**Grip1, Glutamate receptor-interacting protein 1 in Rattus norvegicus**

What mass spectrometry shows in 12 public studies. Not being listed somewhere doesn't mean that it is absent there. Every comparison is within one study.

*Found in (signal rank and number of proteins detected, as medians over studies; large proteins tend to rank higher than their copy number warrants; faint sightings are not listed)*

* frontal cortex  no. 1600 of 6700 (1 study)
* cortical neurons  no. 1600 of 4700 (1 study)
* lateral septum  no. 1600 of 3800 (1 study)
* neurointermediate lobe of pituitary  no. 3000 of 7300 (2 studies, 2700 to 3400)
* INS-1E cells  no. 3600 of 10000 (1 study)
* hippocampus  no. 3100 of 4400 (3 studies, 2300 to 3900)
* cerebellar white matter  no. 3200 of 4900 (1 study)
* brain  no. 3600 of 5700 (2 studies, 1900 to 5200)

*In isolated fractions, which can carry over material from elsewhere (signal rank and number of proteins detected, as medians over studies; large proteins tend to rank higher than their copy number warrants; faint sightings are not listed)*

* frontal cortex, synaptosomes  no. 1200 of 6700 (1 study)
* INS-1E cells, nucleus  no. 2100 of 9300 (1 study)

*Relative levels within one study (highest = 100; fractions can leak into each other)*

* fractions of INS-1E cells: nucleus 100, cytoplasm 69, whole 40, membranes 14

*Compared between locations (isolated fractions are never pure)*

* membrane fraction vs total lysate, in Rattus norvegicus INS-1E cells: 3.5× lower (n=3)
* nucleus vs total lysate, in Rattus norvegicus INS-1E cells: 2.3× higher (n=3)